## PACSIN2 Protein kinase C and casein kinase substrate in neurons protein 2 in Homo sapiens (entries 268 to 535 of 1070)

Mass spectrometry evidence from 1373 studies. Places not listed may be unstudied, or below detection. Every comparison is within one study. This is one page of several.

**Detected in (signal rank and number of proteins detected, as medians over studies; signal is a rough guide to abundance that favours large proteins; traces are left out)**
  temporal artery [#960 of 4200 (1 study)]
  prostate [#750 of 2500 (3 studies, 470 to 1400)]
  IGROV1 cells [#1100 of 5200 (1 study)]
  HaCaT cells (Homo sapiens with Human alphaherpesvirus 1) [#1100 of 5800 (1 study)]
  THP-1 cells [#990 of 4400 (20 studies, middle half 710 to 1200)]
  CaOV3 cells [#1100 of 5000 (1 study)]
  hepatic progenitor cells [#870 of 3400 (1 study)]
  786-O cells [#700 of 2200 (1 study)]
  MV4-11 cells [#1200 of 6700 (5 studies, 1000 to 1300)]
  bone marrow mesenchymal stem cells [#1100 of 5500 (2 studies, 940 to 1300)]
  A549-hACE2 cells (Homo sapiens with Severe acute respiratory syndrome coronavirus 2) [#1200 of 6700 (1 study)]
  pancreatic duct-like organoids [#1100 of 5200 (2 studies, 360 to 1800)]
  LN-229 cells [#670 of 2000 (2 studies, 470 to 870)]
  midbrain organoids [#1000 of 4400 (2 studies, 730 to 1300)]
  PNT1A cells [#1100 of 5300 (1 study)]
  kidney endothelial cells [#1400 of 8500 (1 study)]
  VL-17A cells [#1200 of 6100 (1 study)]
  HL-60 cells [#1000 of 4600 (6 studies, 650 to 1400)]
  glioma stem cells [#1300 of 7000 (3 studies, 600 to 1800)]
  monocytes [#820 of 2900 (4 studies, 510 to 1100)]
  macrophages [#920 of 3600 (2 studies, 770 to 1100)]
  SKM-1 cells [#1200 of 6000 (1 study)]
  A431/CCKBR cells [#910 of 3500 (1 study)]
  neuroepithelial stem cells [#870 of 3200 (1 study)]
  CD34+ hematopoietic stem/progenitor cells [#1300 of 7000 (1 study)]
  CD4+CCR6+ T cells [#1100 of 5000 (1 study)]
  fibroblasts [#1200 of 5700 (6 studies, 880 to 1700)]
  meibomian gland carcinoma cells [#940 of 3800 (1 study)]
  OCI-AML5 cells [#1200 of 5900 (1 study)]
  NB4 cells [#1100 of 4900 (2 studies)]
  UPMM2 cells [#840 of 3000 (1 study)]
  ME-1 cells [#1200 of 5800 (1 study)]
  astrocytes (Homo sapiens with Human immunodeficiency virus 1 with Severe acute respiratory syndrome coronavirus 2) [#1200 of 5600 (1 study)]
  SW480 and SW620 cells [#940 of 3700 (1 study)]
  HEL92.1.7 cells [#1200 of 5800 (1 study)]
  urothelial tumor cells [#950 of 3700 (1 study)]
  HFFF2 cells (Homo sapiens with Human betaherpesvirus 5) [#1300 of 6800 (1 study)]
  enteroids [#1200 of 6300 (1 study)]
  HUVEC-CS cells [#1200 of 5900 (1 study)]
  MNT-1 cells [#1200 of 5800 (2 studies, 900 to 1500)]
  brain endothelial cells [#1400 of 8500 (1 study)]
  embryonic stem cells [#1300 of 7100 (6 studies, 760 to 1600)]
  pancreatic stroma [#1100 of 5300 (1 study)]
  A549-ACE2 cells (Homo sapiens with Severe acute respiratory syndrome coronavirus 2) [#1200 of 5700 (3 studies, 830 to 1300)]
  BT-474 cells [#1200 of 5800 (4 studies, 430 to 2700)]
  naive B cells [#900 of 3300 (2 studies, 880 to 920)]
  WI-38 cells [#790 of 2500 (1 study)]
  dermal lymphatic endothelial cells [#1100 of 4600 (1 study)]
  testis [#1200 of 5700 (1 study)]
  patient-derived tumoroids [#1300 of 6600 (1 study)]
  A549-hACE2 cells [#1300 of 6700 (1 study)]
  MDA-MB-468 cells [#1200 of 5600 (5 studies, 680 to 2800)]
  colon mucosa [#970 of 3700 (4 studies, 650 to 1000)]
  pancreatic tumor epithelium [#900 of 3200 (1 study)]
  liver spheroids [#970 of 3600 (2 studies, 880 to 1100)]
  WaGa cells (Homo sapiens with Merkel cell polyomavirus) [#1000 of 4200 (1 study)]
  choroid plexus organoids [#1300 of 6300 (1 study)]
  ARPE-19 cells [#1300 of 6600 (2 studies, 870 to 1700)]
  MDA-MB-231 cells [#1100 of 4300 (38 studies, middle half 940 to 1400)]
  urothelial tumoroids [#990 of 3800 (1 study)]
  H9 embryonic stem cells [#1100 of 4600 (1 study)]
  iPSC-derived neuronal cells [#1400 of 7600 (1 study)]
  ovarian carcinoma [#1100 of 4400 (1 study)]
  HCCLM3 cells [#1200 of 5800 (1 study)]
  induced neurons [#1200 of 5900 (5 studies, 670 to 1500)]
  Panc-1 cells [#1200 of 5600 (8 studies, middle half 1100 to 1300)]
  ileum [#960 of 3500 (1 study)]
  SW620 cells [#1300 of 6700 (4 studies, 930 to 1600)]
  lung microvascular endothelial cells [#1100 of 4600 (1 study)]
  HepAD38 cells [#1100 of 4400 (1 study)]
  coronary artery smooth muscle cells [#980 of 3600 (2 studies, 870 to 1100)]
  gingival crevicular fluid [#480 of 880 (1 study)]
  NT2-D1 cells [#1100 of 4800 (1 study)]
  DLD-1 cells [#1000 of 3800 (9 studies, middle half 870 to 1300)]
  tubulointerstitium [#590 of 1300 (1 study)]
  MKL-1 cells (Homo sapiens with Merkel cell polyomavirus) [#1000 of 3900 (1 study)]
  pancreatic islets [#1100 of 4700 (3 studies, 390 to 1400)]
  HUVEC [#1300 of 6300 (6 studies, 980 to 2300)]
  HPAF-II cells [#860 of 2700 (3 studies, 600 to 960)]
  WPMY-1 cells [#920 of 3100 (1 study)]
  A1847 cells [#1100 of 4400 (1 study)]
  MM6 cells [#1300 of 5900 (1 study)]
  NT2 cells [#1300 of 6100 (2 studies)]
  Caki-1 cells [#880 of 2800 (2 studies, 790 to 960)]
  pancreatic tumor [#1200 of 5100 (4 studies, 860 to 1400)]
  skin fibroblasts [#1100 of 4100 (9 studies, middle half 1000 to 1200)]
  carotid atherosclerotic plaque [#920 of 3000 (2 studies, 450 to 1400)]
  nasal mucosa [#1000 of 4000 (1 study)]
  Panc 10.05 cells [#1200 of 5500 (1 study)]
  BEAS-2B cells [#1200 of 5100 (2 studies, 900 to 1500)]
  AsPC-1 cells [#1100 of 4000 (3 studies, 980 to 1200)]
  olfactory neuroepithelial cells [#910 of 2900 (1 study)]
  EA.hy926 cells [#1500 of 7900 (2 studies)]
  iPSC-derived retinal pigment epithelium [#1500 of 7600 (1 study)]
  monocyte-derived dendritic cells [#780 of 2100 (1 study)]
  MOLT-16 cells [#980 of 3400 (1 study)]
  hESC-derived organoids [#1400 of 7200 (1 study)]
  U251 cells [#1200 of 5400 (3 studies, 1200 to 1300)]
  HK-2 cells [#1100 of 4600 (2 studies, 1100 to 1200)]
  mitral valve [#920 of 3000 (1 study)]
  induced pluripotent stem cells [#1400 of 7200 (19 studies, middle half 1100 to 1500)]
  A549-ACE2 cells [#1300 of 5700 (3 studies, 980 to 1400)]
  PANC-1 and stellate cell co-culture [#790 of 2200 (1 study)]
  ALL-SIL cells [#970 of 3300 (1 study)]
  RKO cells [#1200 of 5200 (9 studies, middle half 1100 to 1500)]
  ACH-3P cells [#870 of 2600 (1 study)]
  HEK293T cells [#1200 of 5300 (45 studies, middle half 1000 to 1700)]
  BJ fibroblasts [#850 of 2500 (1 study)]
  esophagus [#1300 of 5800 (3 studies, 700 to 1400)]
  NCI-H1650 cells [#990 of 3300 (1 study)]
  mobilized peripheral blood CD34+ cells [#1600 of 8300 (1 study)]
  trophectoderm stem cells [#940 of 3000 (1 study)]
  circulating osteoprogenitor cells [#920 of 2900 (1 study)]
  HPNE cells [#1200 of 4900 (1 study)]
  myotubes [#1000 of 3500 (2 studies, 710 to 1300)]
  intestinal organoid monolayers (Homo sapiens with microbial community) [#1400 of 6300 (1 study)]
  bone marrow leukemic blasts [#800 of 2200 (1 study)]
  NCI-H23 cells [#1300 of 5400 (2 studies, 1200 to 1300)]
  B-ALL cells [#740 of 1800 (1 study)]
  osteosarcoma cells [#1500 of 7100 (1 study)]
  bronchial epithelial cells [#1200 of 4600 (2 studies)]
  iPSC-derived midbrain dopaminergic neurons [#1400 of 6800 (2 studies, 1100 to 1800)]
  gastric cancer cell lines [#1500 of 7500 (1 study)]
  breast [#1100 of 4200 (4 studies, 740 to 2200)]
  SiHa cells [#660 of 1400 (1 study)]
  myoblasts [#900 of 2700 (2 studies, 790 to 1000)]
  bronchoalveolar lavage fluid [#760 of 1900 (4 studies, 160 to 1200)]
  LNCaP cells [#1200 of 5000 (8 studies, middle half 1100 to 1300)]
  prostate tumor xenograft [#680 of 1500 (1 study)]
  myoblasts (Homo sapiens with Zika virus) [#1000 of 3300 (1 study)]
  SK-OV-3 cells [#1100 of 3900 (5 studies, 510 to 1200)]
  GAMG cells [#1500 of 7000 (2 studies, 1200 to 1800)]
  293T cells [#1300 of 5400 (2 studies, 1200 to 1400)]
  U-87 MG cells [#1300 of 5200 (4 studies, 1100 to 1400)]
  QH cells [#1100 of 3500 (1 study)]
  C1R cells [#840 of 2200 (1 study)]
  hepatic stellate cells [#1400 of 6400 (1 study)]
  jejunal enterocytes [#1400 of 6200 (1 study)]
  iPSC-derived neural cells [#1600 of 8300 (1 study)]
  RPE1 cells [#1100 of 3800 (4 studies, 870 to 1600)]
  iPSC-derived neurons [#1500 of 6800 (6 studies, 880 to 1800)]
  RMG-1 cells [#900 of 2500 (1 study)]
  endothelial cells [#1200 of 4300 (1 study)]
  dental pulp stem cells [#1200 of 4400 (1 study)]
  iPSC-derived cortical neurons [#1300 of 5500 (2 studies, 780 to 1900)]
  epidermis [#890 of 2400 (2 studies, 730 to 1100)]
  subcutaneous adipose tissue [#1300 of 4800 (2 studies, 1100 to 1400)]
  limbal epithelial stem cells [#1200 of 4100 (1 study)]
  prostate tumor orthograft (Homo sapiens with Mus musculus) [#980 of 3000 (1 study)]
  neural progenitor cells [#1500 of 6500 (4 studies, 1200 to 2000)]
  RD cells [#1600 of 7700 (2 studies)]
  A549-ACE2 cells (Homo sapiens with Severe acute respiratory syndrome-related coronavirus) [#1400 of 5700 (1 study)]
  low-density neutrophils [#1000 of 3200 (1 study)]
  osteoblasts [#1500 of 7100 (1 study)]
  left atrial appendage [#850 of 2200 (1 study)]
  giant cell tumor of bone cells [#1500 of 7000 (1 study)]
  aortic smooth muscle cells [#1300 of 5300 (1 study)]
  stem cell-derived islets [#1300 of 4700 (1 study)]
  medulloblastoma tumor [#1700 of 8300 (1 study)]
  exocrine pancreas parenchyma [#910 of 2500 (1 study)]
  HaCaT cells [#1200 of 3900 (7 studies, 890 to 1600)]
  UT-7 cells [#1400 of 5900 (1 study)]
  differentiated neurons [#1000 of 3200 (1 study)]
  astrocytes [#1200 of 4000 (3 studies, 1100 to 1200)]
  coronary artery endothelial cells [#1200 of 3900 (4 studies, 630 to 1300)]
  ERα-CALUX cells [#1300 of 4700 (1 study)]
  DAOY cells [#1400 of 5900 (2 studies, 810 to 2000)]
  gingival crevicular fluid (Homo sapiens with microbial community) [#920 of 2500 (1 study)]
  SK-MEL-147 cells [#1700 of 8000 (1 study)]
  skin organoid epidermis [#1600 of 7100 (1 study)]
  HSB-2 cells [#1100 of 3300 (1 study)]
  epithelium overlying fibroblastic foci [#940 of 2500 (1 study)]
  glioblastoma cells [#1500 of 6400 (5 studies, 980 to 1600)]
  KARPAS-45 cells [#1100 of 3400 (1 study)]
  pancreatic ductal adenocarcinoma xenograft (Homo sapiens with Mus musculus) [#990 of 2800 (1 study)]
  Purkinje cells [#1100 of 3400 (1 study)]
  femoral artery [#1100 of 3600 (1 study)]
  oocytes [#820 of 1900 (1 study)]
  lymphoblastoid cells [#1100 of 3600 (2 studies, 970 to 1300)]
  intestine [#920 of 2400 (2 studies, 750 to 1100)]
  OE33 cells [#1300 of 4600 (2 studies, 1000 to 1600)]
  craniopharyngioma [#1100 of 3600 (1 study)]
  MOLM-13 cells [#1300 of 4800 (4 studies, 1200 to 1800)]
  Hs 766T cells [#930 of 2400 (2 studies, 820 to 1000)]
  coronary artery [#560 of 880 (1 study)]
  OCI-AML3 cells [#1400 of 5100 (2 studies, 910 to 1800)]
  colorectal adenoma [#1400 of 5200 (2 studies, 1000 to 1700)]
  THP-1 cells (Homo sapiens with Semliki Forest virus) [#1300 of 4900 (1 study)]
  SK-N-BE(2) cells [#1500 of 6600 (2 studies, 1000 to 2100)]
  HCT116 cells [#1400 of 5100 (34 studies, middle half 1100 to 1700)]
  naive T cells [#1400 of 5400 (1 study)]
  uterine fluid [#940 of 2400 (1 study)]
  HFF-1 cells (Homo sapiens with Human betaherpesvirus 5) [#1400 of 5100 (1 study)]
  pheochromocytoma cells [#1200 of 3600 (1 study)]
  U2OS cells [#1400 of 5000 (19 studies, middle half 1100 to 1600)]
  jejunal mucosa [#1500 of 6400 (1 study)]
  IMR-32 cells [#1100 of 3200 (1 study)]
  N/TERT keratinocytes [#1300 of 4700 (1 study)]
  bone marrow plasma cells [#1300 of 4400 (2 studies, 840 to 1700)]
  monocytes (Homo sapiens with Zika virus) [#1000 of 2800 (1 study)]
  bladder cancer cell lines [#1400 of 4900 (1 study)]
  HCC1937 cells [#1200 of 4100 (1 study)]
  breast tumor [#1200 of 4100 (7 studies, 960 to 2300)]
  HFF-1 cells [#1300 of 4700 (4 studies, 1300 to 1600)]
  olfactory mucosa [#1100 of 3300 (1 study)]
  brain [#1400 of 4900 (4 studies, 700 to 2400)]
  AGS cells [#1400 of 5300 (3 studies, 1400 to 1500)]
  skeletal muscle myotubes [#1200 of 3400 (2 studies, 870 to 1400)]
  SUP-T1 cells [#1100 of 3100 (1 study)]
  SCC61 cells [#1100 of 3300 (1 study)]
  ascending colon [#940 of 2300 (1 study)]
  Huh7 xenograft tumor (Homo sapiens with Mus musculus) [#1300 of 4400 (1 study)]
  Kasumi-1 cells [#1400 of 5000 (2 studies, 1200 to 1600)]
  CCRF-CEM cells [#1200 of 3600 (1 study)]
  SW1710 cells [#1000 of 2500 (1 study)]
  iris [#1000 of 2800 (1 study)]
  SK-HEP-1 cells [#1200 of 3600 (1 study)]
  oral squamous cell carcinoma tissue [#820 of 1700 (1 study)]
  memory T cells [#1500 of 5500 (1 study)]
  Jurkat cells [#1500 of 5900 (18 studies, middle half 1300 to 1900)]
  stem cell-derived cardiomyocyte aggregates [#1300 of 4000 (1 study)]
  Huh-7 Lunet cells [#1000 of 2700 (1 study)]
  HMC3 cells [#1800 of 8100 (2 studies, 1400 to 2200)]
  KURAMOCHI cells [#1400 of 5100 (1 study)]
  SK-N-BE(2)-C cells [#1400 of 4700 (1 study)]
  myocardium [#1100 of 2800 (1 study)]
  fibroblastic foci [#900 of 2000 (2 studies, 800 to 990)]
  HEK293A cells [#1300 of 4400 (1 study)]
  SW1463 cells [#1900 of 8600 (1 study)]
  thyroid gland [#1300 of 4100 (2 studies)]
  bone marrow stromal cells [#1100 of 2800 (2 studies, 1000 to 1100)]
  keratinocytes [#1300 of 4100 (6 studies, 750 to 1600)]
  SU.86.86 cells [#1800 of 7900 (1 study)]
  U937 cells [#1500 of 5800 (5 studies, 720 to 2200)]
  H1975 cells [#1100 of 3000 (1 study)]
  prostate cancer cells [#1800 of 8400 (2 studies, 820 to 2900)]
  dermal fibroblasts [#1500 of 5300 (10 studies, middle half 1200 to 1600)]
  HEK293 cells [#1600 of 5900 (48 studies, middle half 1200 to 1800)]
  pancreatic β-like cell spheroids [#990 of 2400 (1 study)]
  umbilical vein endothelial cells [#1500 of 5400 (5 studies, 1200 to 3000)]
  cerebral organoids [#1600 of 6100 (7 studies, 1200 to 3200)]
  soleus muscle [#1400 of 4700 (2 studies, 1100 to 1700)]
  pluripotent stem cells [#1500 of 5600 (1 study)]
  brain microvascular endothelial cells [#1400 of 4900 (5 studies, 1100 to 1600)]
  SGBS preadipocytes [#1000 of 2600 (1 study)]
  OCI-Ly1 cells [#1800 of 7900 (1 study)]
  liver sinusoidal endothelial cells [#1700 of 6800 (1 study)]
  A549 cells (Homo sapiens with Influenza B virus) [#1500 of 5300 (1 study)]
  H4 cells [#1500 of 5100 (1 study)]
  SIG-M5 cells [#1600 of 5800 (1 study)]
  SCC13 cells [#1400 of 4400 (1 study)]
  ovarian tumor [#1800 of 7300 (3 studies, 1200 to 1800)]
  BLM cells [#1800 of 7700 (1 study)]
  SK-MEL-2 cells [#1800 of 8000 (1 study)]
  kidney tubules [#1500 of 5000 (1 study)]
  PC-3 cells [#1700 of 6400 (9 studies, middle half 1500 to 1800)]
  MRC-5 cells [#1400 of 4700 (2 studies, 1200 to 1700)]
  MEG-01 cells [#1800 of 7300 (2 studies, 1700 to 1900)]
  cerebral cortex [#1500 of 5500 (5 studies, 1200 to 2200)]
  neural stem cells [#1900 of 8400 (2 studies, 980 to 2800)]
  HMEC-1 cells [#1200 of 3300 (1 study)]
  liver metastasis [#1700 of 7000 (1 study)]
  mural thrombus [#870 of 1700 (1 study)]
  LN-18 cells [#990 of 2300 (1 study)]
  HT-1080 cells [#1500 of 5000 (5 studies, 910 to 1600)]
  brainstem organoids [#1200 of 3000 (1 study)]
  cerebellar cortex [#810 of 1500 (1 study)]
  sensorimotor cortex [#1200 of 3200 (1 study)]